**Proteins in the polysome fraction of cycloheximide-treated cultured rat cortical neurons (rows 1–415 of 830)**

Mature cortical neurons cultured from embryonic rats were treated with cycloheximide to hold ribosomes in place on the mRNAs they are translating. Heavy sucrose-gradient fractions containing polysomes, which are mRNAs carrying several ribosomes, were pooled and pelleted for label-free mass spectrometry. Identifications were made against human protein sequences, so human names are used.

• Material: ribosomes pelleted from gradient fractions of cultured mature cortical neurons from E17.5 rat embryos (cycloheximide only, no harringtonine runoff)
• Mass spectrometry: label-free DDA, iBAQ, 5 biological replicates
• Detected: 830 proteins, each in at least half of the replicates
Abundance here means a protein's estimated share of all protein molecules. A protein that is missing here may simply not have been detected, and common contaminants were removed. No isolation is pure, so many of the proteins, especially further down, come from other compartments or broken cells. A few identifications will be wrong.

| gene | abundance (ppm) | detected in |
| --- | --- | --- |
| ACTG1 | 45000 | 5/5 |
| RPS28 | 30000 | 5/5 |
| RPS25 | 22000 | 5/5 |
| RPS12 | 22000 | 5/5 |
| RPL23A | 22000 | 5/5 |
| RPL17 | 21000 | 5/5 |
| RPL31 | 20000 | 5/5 |
| RPS27 | 18000 | 5/5 |
| RPL7A | 18000 | 5/5 |
| RPL26/RPL26L1 | 18000 | 5/5 |
| RPS14 | 17000 | 5/5 |
| VIM | 17000 | 5/5 |
| RPS20 | 16000 | 5/5 |
| RPS8 | 16000 | 5/5 |
| RPSA | 15000 | 5/5 |
| RPS10/RPS10P5 | 15000 | 5/5 |
| RPL10A | 14000 | 5/5 |
| RPLP1 | 14000 | 5/5 |
| RPLP0/RPLP0P6 | 14000 | 5/5 |
| RPS27A/UBC | 14000 | 5/5 |
| RPL5 | 14000 | 5/5 |
| RPL22 | 13000 | 5/5 |
| TUBA1A/TUBA3D/TUBA3C | 13000 | 5/5 |
| RPL24 | 13000 | 5/5 |
| RPS19 | 12000 | 5/5 |
| RPL18 | 12000 | 5/5 |
| RPL6 | 12000 | 5/5 |
| RPL11 | 12000 | 5/5 |
| RPL19 | 11000 | 5/5 |
| RPS6 | 11000 | 5/5 |
| RPS3 | 11000 | 5/5 |
| RPL12 | 11000 | 5/5 |
| RPS18 | 10000 | 5/5 |
| RPS5 | 10000 | 5/5 |
| RPS23 | 10000 | 5/5 |
| RPL23 | 10000 | 5/5 |
| RPL38 | 10000 | 5/5 |
| RPS16 | 10000 | 5/5 |
| H1-2 | 9900 | 5/5 |
| FAU | 9100 | 4/5 |
| RPL30 | 9000 | 5/5 |
| RPL8 | 9000 | 5/5 |
| RPL35 | 8900 | 5/5 |
| TUBB2B | 8800 | 5/5 |
| RPL9 | 8600 | 5/5 |
| RPS26/RPS26P11 | 8500 | 5/5 |
| RPS4X | 8500 | 5/5 |
| RPS3A | 8500 | 5/5 |
| RPL3 | 8500 | 5/5 |
| RPL13 | 8400 | 5/5 |
| RPS7 | 8200 | 5/5 |
| RPL36 | 8200 | 5/5 |
| RPL14 | 8100 | 5/5 |
| RPS24 | 8100 | 5/5 |
| RPS21 | 7700 | 5/5 |
| RPL36A/RPL36AL | 7600 | 5/5 |
| RPL27 | 7500 | 5/5 |
| RPS2 | 7200 | 5/5 |
| RPL7 | 7200 | 5/5 |
| RPS9 | 7100 | 5/5 |
| RPL15 | 6900 | 5/5 |
| GFAP | 6900 | 5/5 |
| RPL34 | 6800 | 5/5 |
| RACK1 | 6600 | 5/5 |
| RPS13 | 6400 | 5/5 |
| RPL4 | 6300 | 5/5 |
| RPL27A | 6100 | 5/5 |
| RPS11 | 5900 | 5/5 |
| RPL10 | 5800 | 5/5 |
| RPL18A | 5700 | 5/5 |
| PABPC1 | 5600 | 5/5 |
| RPS15A | 5300 | 5/5 |
| RPL32 | 5000 | 5/5 |
| RPL28 | 4200 | 5/5 |
| RPL35A | 4100 | 5/5 |
| VDAC1 | 3900 | 5/5 |
| RPL13A | 3700 | 5/5 |
| H2BC13/H2BC14/H2BC15/… | 3600 | 5/5 |
| RPLP2 | 3600 | 5/5 |
| RPS17 | 3300 | 5/5 |
| NPM1 | 3300 | 5/5 |
| RPS15 | 3300 | 5/5 |
| RPL21 | 3200 | 5/5 |
| ERH | 3100 | 5/5 |
| SERBP1 | 3000 | 5/5 |
| VDAC2 | 2900 | 5/5 |
| RPL37A | 2600 | 5/5 |
| H3C15 | 2100 | 5/5 |
| HSPA8 | 2000 | 5/5 |
| H4C1 | 1800 | 5/5 |
| GNAO1 | 1800 | 5/5 |
| CFL1 | 1500 | 5/5 |
| ACTC1/ACTG2/ACTA1/… | 1400 | 5/5 |
| PA2G4 | 1400 | 5/5 |
| RPL22L1 | 1300 | 5/5 |
| HNRNPC | 1200 | 5/5 |
| ATP6V0D1 | 1200 | 5/5 |
| TUBB4B | 1200 | 5/5 |
| NACA | 1200 | 5/5 |
| TUBB | 1100 | 5/5 |
| ATP5F1A | 1000 | 5/5 |
| SYT1 | 1000 | 5/5 |
| SUB1 | 1000 | 5/5 |
| YWHAE | 1000 | 5/5 |
| H1-5 | 970 | 5/5 |
| NCL | 930 | 5/5 |
| ATP5F1B | 930 | 5/5 |
| MYL6 | 890 | 5/5 |
| ACTR2 | 890 | 5/5 |
| EEF1A1P5/EEF1A1 | 860 | 5/5 |
| TUBB3 | 850 | 5/5 |
| CALM3/CALM2/CALM1 | 810 | 5/5 |
| ACTR3 | 780 | 5/5 |
| GNB1 | 760 | 5/5 |
| HNRNPL | 750 | 5/5 |
| DBN1 | 750 | 5/5 |
| RBM8A | 750 | 5/5 |
| PURA | 750 | 5/5 |
| ELAVL4 | 740 | 5/5 |
| MAGOH/MAGOHB | 730 | 5/5 |
| SRSF1 | 710 | 5/5 |
| FLOT2 | 700 | 5/5 |
| PPIA/PPIAL4F/PPIAL4C/… | 690 | 5/5 |
| PHB1 | 660 | 5/5 |
| VDAC3 | 660 | 5/5 |
| SNRPG/SNRPGP15 | 640 | 5/5 |
| ATP6V0A1 | 630 | 5/5 |
| UPF1 | 600 | 5/5 |
| H2AC20/H2AC18 | 600 | 5/5 |
| PSMC1 | 580 | 5/5 |
| SNRPD3 | 570 | 5/5 |
| HSPA5 | 570 | 5/5 |
| BANF1 | 560 | 5/5 |
| ILF2 | 520 | 5/5 |
| ATP1A3 | 520 | 5/5 |
| HNRNPK | 510 | 5/5 |
| SAP18 | 490 | 4/5 |
| PABPC4 | 490 | 5/5 |
| SLC25A6 | 490 | 5/5 |
| HSP90AB1 | 480 | 5/5 |
| YWHAZ | 470 | 5/5 |
| PRKRA | 450 | 5/5 |
| YBX1 | 450 | 5/5 |
| RNPS1 | 440 | 5/5 |
| SRSF2/SRSF8 | 440 | 4/5 |
| CKB | 430 | 5/5 |
| BTF3L4 | 430 | 5/5 |
| NME1 | 420 | 5/5 |
| ARPC2 | 410 | 5/5 |
| DYNLL1/DYNLL2 | 400 | 5/5 |
| ALYREF | 400 | 5/5 |
| ILF3 | 400 | 5/5 |
| ARPC3 | 380 | 5/5 |
| CSNK2A1/CSNK2A3 | 380 | 5/5 |
| PURB | 370 | 5/5 |
| CSNK2B | 360 | 5/5 |
| HK1 | 360 | 5/5 |
| GNG2 | 350 | 5/5 |
| HNRNPR | 350 | 5/5 |
| SRSF4 | 350 | 4/5 |
| H2AX/H2AC1/H2AC21 | 350 | 5/5 |
| DPYSL2 | 320 | 5/5 |
| GPM6A | 320 | 5/5 |
| FLOT1 | 310 | 5/5 |
| EIF4A3 | 310 | 5/5 |
| ARPC4 | 300 | 5/5 |
| MYL12A/MYL12B/MYL9 | 300 | 5/5 |
| SLC25A5 | 300 | 5/5 |
| HNRNPH1 | 290 | 5/5 |
| SYNGR1 | 280 | 3/5 |
| RPS29 | 280 | 4/5 |
| NEFM | 270 | 5/5 |
| TRA2B | 270 | 5/5 |
| STXBP1 | 270 | 5/5 |
| CAPZB | 260 | 5/5 |
| ATP1B1 | 260 | 5/5 |
| DDX39B/DDX39A | 260 | 5/5 |
| MYO5A | 260 | 5/5 |
| SEPTIN11 | 260 | 5/5 |
| CAMK2B | 250 | 5/5 |
| ELAVL2 | 250 | 4/5 |
| G3BP2 | 250 | 5/5 |
| YWHAG | 250 | 5/5 |
| RAB1A/RAB1B | 250 | 4/5 |
| GNB2 | 250 | 5/5 |
| CCT2 | 250 | 5/5 |
| RBMX/RBMXL1 | 240 | 5/5 |
| HDLBP | 240 | 5/5 |
| ATP6V1A | 230 | 5/5 |
| PSMD4 | 230 | 3/5 |
| SRSF7 | 230 | 4/5 |
| RAP1B/RAP1A/RAP1BL | 230 | 5/5 |
| PCBP2/PCBP3 | 230 | 5/5 |
| CAPRIN1 | 230 | 5/5 |
| PHB2 | 220 | 5/5 |
| ATP6V1G1 | 220 | 3/5 |
| VAPA | 220 | 5/5 |
| ATP6V1B2 | 220 | 5/5 |
| SNRPD1 | 220 | 5/5 |
| GYG1 | 220 | 3/5 |
| VAMP2/VAMP3 | 220 | 4/5 |
| SRSF3 | 210 | 4/5 |
| SNRPD2 | 210 | 4/5 |
| INA | 210 | 5/5 |
| GAPDH | 200 | 5/5 |
| DPYSL3 | 200 | 5/5 |
| MRPL12 | 200 | 5/5 |
| CHCHD3 | 190 | 5/5 |
| H1-0 | 190 | 5/5 |
| HP1BP3 | 190 | 5/5 |
| AIMP1 | 190 | 5/5 |
| KRAS | 180 | 5/5 |
| PSMD3 | 180 | 5/5 |
| HNRNPU | 180 | 5/5 |
| CAPZA2 | 170 | 4/5 |
| SPTAN1 | 170 | 5/5 |
| RAB11B/RAB11A | 170 | 5/5 |
| HSP90AA1 | 170 | 5/5 |
| UCHL1 | 170 | 4/5 |
| RAB10 | 170 | 5/5 |
| HNRNPF | 170 | 5/5 |
| GNAI2 | 160 | 4/5 |
| RAC1/RAC3 | 160 | 4/5 |
| ARPC1A | 160 | 5/5 |
| FRY | 160 | 3/5 |
| RAB7A | 160 | 5/5 |
| PGAM5 | 160 | 5/5 |
| ERLIN2 | 160 | 5/5 |
| CENPV | 160 | 5/5 |
| SRSF10/SRSF12 | 160 | 5/5 |
| GYS1 | 150 | 5/5 |
| SUMO2/SUMO4/SUMO3 | 150 | 3/5 |
| MARCKSL1 | 150 | 4/5 |
| SARNP | 150 | 5/5 |
| DARS1 | 150 | 5/5 |
| CELF2 | 150 | 5/5 |
| RAB3A | 150 | 5/5 |
| MYH10 | 150 | 5/5 |
| EEF1G | 150 | 5/5 |
| RALA | 150 | 4/5 |
| CLTC | 140 | 5/5 |
| ARF1/ARF3 | 140 | 4/5 |
| VCP | 140 | 5/5 |
| GNAQ | 140 | 5/5 |
| ARPC5 | 140 | 4/5 |
| TCP1 | 140 | 5/5 |
| HNRNPD | 140 | 5/5 |
| GDI1 | 140 | 5/5 |
| CCT3 | 140 | 5/5 |
| CAMK2A | 140 | 5/5 |
| SSBP1 | 140 | 5/5 |
| SHFL | 140 | 5/5 |
| NEFL | 140 | 5/5 |
| IMMT | 140 | 5/5 |
| SNRPA1 | 130 | 5/5 |
| PLEC | 130 | 5/5 |
| COPS3 | 130 | 5/5 |
| AQP4 | 130 | 5/5 |
| CCT6A | 130 | 5/5 |
| SNU13 | 130 | 5/5 |
| DHX9 | 120 | 5/5 |
| RRBP1 | 120 | 5/5 |
| DSTN | 120 | 4/5 |
| CCT8 | 120 | 5/5 |
| TARDBP | 120 | 5/5 |
| PTGES3 | 110 | 5/5 |
| YWHAQ | 110 | 5/5 |
| MAPRE2 | 110 | 5/5 |
| MRPL49 | 110 | 5/5 |
| RAB18 | 110 | 4/5 |
| PRKAR2B | 110 | 5/5 |
| EEF2 | 110 | 5/5 |
| AP2B1 | 110 | 5/5 |
| CDC42 | 110 | 5/5 |
| LMNB1 | 110 | 5/5 |
| ELAVL3 | 110 | 4/5 |
| NCAM1 | 110 | 5/5 |
| YWHAB | 110 | 5/5 |
| GJA1 | 110 | 4/5 |
| EIF5A/EIF5AL1/EIF5A2 | 100 | 4/5 |
| DPYSL5 | 100 | 4/5 |
| HNRNPM | 100 | 5/5 |
| SNRPN/SNRPB | 100 | 4/5 |
| U2AF2 | 100 | 4/5 |
| CCT5 | 100 | 5/5 |
| HSPD1 | 100 | 4/5 |
| ARPC5L | 100 | 4/5 |
| EDF1 | 100 | 5/5 |
| STX1B | 100 | 4/5 |
| STAU2 | 99 | 5/5 |
| CCT7 | 99 | 5/5 |
| STX1A | 99 | 4/5 |
| ELAVL1 | 99 | 4/5 |
| EEF1D | 98 | 5/5 |
| LMNA | 97 | 4/5 |
| EFTUD2 | 97 | 5/5 |
| SPTBN1 | 97 | 5/5 |
| PPP2R1A | 96 | 5/5 |
| SF3B3 | 96 | 5/5 |
| GPM6B | 95 | 5/5 |
| SNRPE | 95 | 3/5 |
| ATP6V1F | 93 | 4/5 |
| STOML2 | 92 | 5/5 |
| COX5A | 92 | 3/5 |
| RAN | 92 | 4/5 |
| EEF1B2 | 88 | 5/5 |
| CORO1C | 88 | 4/5 |
| DDX5 | 88 | 5/5 |
| RARS1 | 88 | 5/5 |
| RAB2A/RAB2B | 87 | 5/5 |
| BTF3 | 87 | 4/5 |
| MATR3 | 87 | 5/5 |
| PSMD11 | 83 | 5/5 |
| PSMC2 | 82 | 5/5 |
| PURG | 82 | 3/5 |
| SNAP25 | 81 | 4/5 |
| RTN1 | 80 | 5/5 |
| TECR | 80 | 5/5 |
| GLUD1/GLUD2 | 79 | 5/5 |
| NSF | 79 | 4/5 |
| MRPL41 | 79 | 4/5 |
| PSMD2 | 78 | 5/5 |
| PSMC5 | 78 | 5/5 |
| EEF1E1 | 78 | 4/5 |
| ATP6V1E1/ATP6V1E2 | 78 | 4/5 |
| KARS1 | 77 | 4/5 |
| CHMP4B | 77 | 3/5 |
| PGRMC1 | 76 | 4/5 |
| MAPT | 76 | 5/5 |
| SF3B6 | 76 | 4/5 |
| AP2M1 | 75 | 5/5 |
| CRMP1 | 75 | 5/5 |
| ATP6V1C1 | 75 | 5/5 |
| RAB6B | 75 | 4/5 |
| RAB5C/RAB5B/RAB5A | 73 | 4/5 |
| ENO1 | 73 | 4/5 |
| SNRPA | 73 | 3/5 |
| PPP1R9B | 71 | 5/5 |
| ATP5F1C | 71 | 4/5 |
| SF3A3 | 71 | 4/5 |
| SRSF6 | 71 | 5/5 |
| WDR91 | 71 | 5/5 |
| MRPL43 | 71 | 5/5 |
| CCT4 | 70 | 5/5 |
| PSMC3 | 69 | 5/5 |
| CNTN1 | 69 | 5/5 |
| EIF3F | 68 | 5/5 |
| CAMKV | 67 | 4/5 |
| DCLK1 | 67 | 4/5 |
| TLN2 | 66 | 5/5 |
| DYNC1H1 | 66 | 5/5 |
| RALY | 65 | 4/5 |
| RBBP4 | 65 | 5/5 |
| MRPS25 | 65 | 4/5 |
| CCAR2 | 64 | 4/5 |
| PSMD1 | 63 | 5/5 |
| MAP1B | 63 | 5/5 |
| ATP2B1 | 63 | 4/5 |
| CHTOP | 63 | 3/5 |
| PSMC4 | 62 | 4/5 |
| PFN1 | 62 | 4/5 |
| SF3B1 | 61 | 5/5 |
| S100A9 | 61 | 3/5 |
| GLUL | 61 | 5/5 |
| PSMC6 | 61 | 4/5 |
| GDAP1 | 60 | 4/5 |
| SERPINE2 | 58 | 3/5 |
| RHOA/RHOC | 57 | 3/5 |
| LAMTOR5 | 56 | 3/5 |
| RUFY3 | 55 | 5/5 |
| SEPTIN2 | 52 | 5/5 |
| MVP | 51 | 5/5 |
| MRPS16 | 51 | 3/5 |
| MRPL39 | 51 | 5/5 |
| HNRNPA3 | 51 | 4/5 |
| CAPZA1 | 50 | 5/5 |
| CSNK2A2 | 50 | 5/5 |
| PSMD14 | 50 | 5/5 |
| UFM1 | 50 | 3/5 |
| AGO1 | 50 | 4/5 |
| TUBB4A | 50 | 3/5 |
| PRKACA | 50 | 5/5 |
| YWHAH | 50 | 4/5 |
| EIF3C/EIF3CL | 49 | 4/5 |
| IARS1 | 49 | 5/5 |
| LUC7L2 | 49 | 3/5 |
| PSMD6 | 49 | 4/5 |
| FAM120C | 49 | 5/5 |
| SF3A1 | 49 | 5/5 |
| NDUFS1 | 49 | 5/5 |
| SNRPB2 | 49 | 4/5 |
| S100A13 | 48 | 3/5 |
| HNRNPA2B1 | 48 | 4/5 |
| RAB14 | 47 | 4/5 |
| RBM39 | 47 | 4/5 |
| SEC22B | 46 | 4/5 |
| SEC31A | 46 | 3/5 |
| ELOC | 45 | 3/5 |
| LARP1 | 45 | 4/5 |
| DLAT | 45 | 5/5 |
| CANX | 45 | 3/5 |
| LARS1 | 45 | 4/5 |
| VSNL1 | 45 | 4/5 |
| KIF5C/KIF5A | 44 | 5/5 |
| PSMD12 | 44 | 5/5 |
| PRPF19 | 43 | 5/5 |
| EPRS1 | 43 | 5/5 |
| NDUFA6 | 43 | 3/5 |
| UBA1 | 43 | 4/5 |
| CLTA | 43 | 4/5 |
| MYEF2 | 42 | 4/5 |
| SLC25A4 | 42 | 4/5 |
| NDUFA8 | 42 | 3/5 |
| SEPTIN7 | 41 | 3/5 |
| PRPS1 | 41 | 3/5 |

Proteins of both ribosomal subunits make up nearly all of the most abundant entries, as expected for polysome fractions. Actin, tubulin and vimentin also co-sediment in these heavy fractions. Vimentin, typical of astrocytes and neural precursors, outranks neuron-specific proteins such as VAMP2, which points to non-neuronal cells in these primary cultures.